Title: RIKEN cDNA 2210010C04 gene (2210010C04Rik) in Mus musculus [Q9CPN9]

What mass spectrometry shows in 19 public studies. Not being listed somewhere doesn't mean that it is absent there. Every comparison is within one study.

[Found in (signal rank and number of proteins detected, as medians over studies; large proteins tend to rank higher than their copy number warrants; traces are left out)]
tendon: #23 of 2300 (1 study)
pancreas: #92 of 1800 (2 studies, 53 to 130)
pancreatic islets: #430 of 3800 (2 studies, 270 to 600)
intestine: #620 of 7600 (3 studies, 520 to 870)
stomach: #1200 of 8000 (2 studies, 1000 to 1400)
spleen: #2000 of 7500 (3 studies, 480 to 2500)
lens fiber cells: #1200 of 2400 (1 study)
kidney: #3200 of 7400 (4 studies, 1500 to 4400)
pancreatic epithelial cells: #3300 of 5400 (1 study)

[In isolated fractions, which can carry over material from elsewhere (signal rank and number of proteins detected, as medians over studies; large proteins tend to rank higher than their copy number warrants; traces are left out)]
pancreas, soluble fraction: #120 of 4000 (1 study)
pancreatic islets, culture medium: #29 of 110 (1 study)

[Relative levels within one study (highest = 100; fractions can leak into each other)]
liver 100, brain 21, kidney 21

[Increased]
high-fat diet vs regular chow diet, 6 months [liver of Ldlr-deficient mice]: 1.8× (n=6)
postnatal day 5 vs day 2 [oocytes isolated from mouse ovaries]: 2.2× (n=6)

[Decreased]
germline Ucp1 knockout vs wild type [brown adipose tissue of adult mice]: 1.5× (n=8)
FOXK1 overexpression vs empty vector, non-stimulated [primary CD4+ T cells from mice transduced with a Foxk1 vector vs primary CD4+ T cells from mice transduced with an empty vector]: 2.8× (n=4)
CD3/CD28 activation for 24 h vs non-stimulated, empty vector [primary CD4+ T cells from mice transduced with an empty vector]: 3.3× (n=4)
Ant2 knockout vs wild type [CD8 T cells from spleen of mice]: quantified only in Wild type (n=5)
wild-type Citrobacter rodentium infection vs uninfected [intestinal epithelial cells isolated from the colon of mice]: 1.5× (n=2)

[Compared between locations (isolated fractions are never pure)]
liver vs brain [Mus musculus]: 4.6× higher (n=2)